== Tc00.1047053511903.120 (Transketolase) in Trypanosoma cruzi [Q4DU82] ==

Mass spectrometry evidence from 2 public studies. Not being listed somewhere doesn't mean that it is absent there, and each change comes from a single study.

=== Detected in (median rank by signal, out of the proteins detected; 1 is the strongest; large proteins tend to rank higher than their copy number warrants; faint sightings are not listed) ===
epimastigotes	#210 of 7500 (1 study)
cultured cells	#190 of 1900 (1 study)
trypomastigotes	#300 of 3400 (1 study)
amastigotes	#490 of 4700 (1 study)
cultured cells	#670 of 1900 (1 study)